## Clostridioides difficile ybeY Endoribonuclease YbeY [Q182C6]

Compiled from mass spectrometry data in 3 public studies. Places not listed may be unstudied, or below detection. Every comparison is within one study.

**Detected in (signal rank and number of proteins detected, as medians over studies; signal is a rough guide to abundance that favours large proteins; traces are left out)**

- cultured cells (Clostridioides difficile with Agathobacter rectalis) [no. 820 of 1700 (1 study)]
- cultured cells [no. 880 of 1700 (2 studies, 820 to 950)]

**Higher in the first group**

- spores vs vegetative cells, in spores of Clostridioides difficile 630 vs vegetative cells of Clostridioides difficile 630 grown in culture: 3.8x (n=3)